== LOC_Os10g41340 (Os10g0563000 protein) in Oryza sativa ==

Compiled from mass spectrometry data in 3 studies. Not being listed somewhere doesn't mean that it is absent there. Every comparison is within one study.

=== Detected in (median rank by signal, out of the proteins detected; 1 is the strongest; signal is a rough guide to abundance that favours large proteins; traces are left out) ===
leaf (Oryza sativa with Magnaporthe oryzae)  #1200 of 2300 (1 study)
shoot  #1800 of 4300 (1 study)
shoot (Oryza sativa with Rhizoctonia solani)  #1900 of 4300 (1 study)
leaf  #2900 of 4500 (2 studies, 1600 to 4100)

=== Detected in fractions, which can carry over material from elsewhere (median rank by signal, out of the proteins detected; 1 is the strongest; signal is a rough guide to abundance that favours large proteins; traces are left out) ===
shoot, extracellular vesicles  #1100 of 3900 (1 study)